## Lipid mediators and lysophospholipids released by resting human blood platelets

Platelets were isolated from healthy donors' citrate-anticoagulated platelet-rich plasma by size-exclusion chromatography into RPMI medium. They were then incubated for 15 minutes at room temperature with DMSO vehicle only, and the cell-free supernatant was analysed. A targeted negative-mode LC-MS/MS assay measured fatty acid-derived lipid mediators and related lipids.

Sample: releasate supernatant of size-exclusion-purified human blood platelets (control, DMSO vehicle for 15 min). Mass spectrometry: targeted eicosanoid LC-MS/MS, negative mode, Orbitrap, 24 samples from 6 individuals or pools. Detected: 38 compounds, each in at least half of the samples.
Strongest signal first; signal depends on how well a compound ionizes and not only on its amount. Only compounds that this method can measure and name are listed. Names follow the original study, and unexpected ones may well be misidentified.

Rank	Compound
1	LPC 16:0
2	LPC 18:2/0:0
3	LPC 18:1
4	LPE 0:0/20:4
5	LPC 0:0/18:2
6	LPE 18:2/0:0
7	LPC 20:4/0:0
8	LPE 20:4/0:0
9	LPE 18:1/0:0
10	LPE 16:0/0:0
11	LPC 0:0/20:4
12	12-HETE or 8-HETE
13	S1P
14	LPE 0:0/18:2
15	LPE 22:6/0:0
16	LPE 0:0/22:6
17	LPC 22:6/0:0
18	LPE 0:0/18:1
19	LPE 0:0/16:0
20	LPE 0:0/20:5
21	LPC 0:0/22:6
22	14-HDoHE or 10-HDoHE
23	HpODE
24	9-HpODE
25	12-HEPE
26	12-HETrE
27	13,14-Dihydro-15-keto-PGF2a
28	11-HETE
29	12-HHTrE
30	15-HETE
31	HHTrE
32	PGF2a
33	TXB2
34	PGE2
35	Hepoxilin B3
36	11-HDoHE
37	HDoHE
38	13,14-Dihydro-15-keto-PGE2

Lysophosphatidylcholines and lysophosphatidylethanolamines, led by LPC 16:0, give by far the strongest signals, while cyclooxygenase and lipoxygenase products such as TXB2, PGE2 and 12-HETE are low in unstimulated platelets. The replicates come from only six donors, so they are repeat measurements rather than independent individuals. Some of the lysolipid signal may come from plasma carried over through the purification.